## gsk3 (Protein kinase gsk3) in Schizosaccharomyces pombe [Q10452]

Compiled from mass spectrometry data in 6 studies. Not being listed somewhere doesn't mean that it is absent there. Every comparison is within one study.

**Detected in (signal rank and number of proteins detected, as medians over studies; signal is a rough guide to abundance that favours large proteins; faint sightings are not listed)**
- cultured cells [#870 of 2400 (4 studies, 730 to 1200)]

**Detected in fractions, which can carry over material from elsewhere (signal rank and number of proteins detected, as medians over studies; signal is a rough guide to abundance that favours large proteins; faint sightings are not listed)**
- cultured cells, culture medium [#560 of 2800 (1 study)]

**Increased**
- Schizosaccharomyces pombe whole-cell lysates | phosphate-free medium for 8 h vs before starvation | 1.3-fold

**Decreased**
- culture medium of Schizosaccharomyces pombe cells grown in defined synthetic medium for 12 h | phosphate starvation for 12 h vs phosphate-replete medium | 1.5-fold (n=3)